Clostridioides difficile CD630_22610 (Peptidase, M24 family)

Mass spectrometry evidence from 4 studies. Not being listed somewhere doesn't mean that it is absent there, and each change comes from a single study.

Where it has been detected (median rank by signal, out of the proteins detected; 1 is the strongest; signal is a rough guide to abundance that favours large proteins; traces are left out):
- cultured cells — no. 320 of 1600 (3 studies, 320 to 590)
- cultured cells (Clostridioides difficile with Agathobacter rectalis) — no. 750 of 1700 (1 study)

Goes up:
- spores vs vegetative cells — spores of Clostridioides difficile 630 vs vegetative cells of Clostridioides difficile 630 grown in culture — 2.9× (n=3)

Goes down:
- co-culture with Agathobacter rectalis vs mono-culture — Clostridioides difficile 630 grown anaerobically in mGAM medium — 1.5× (n=4)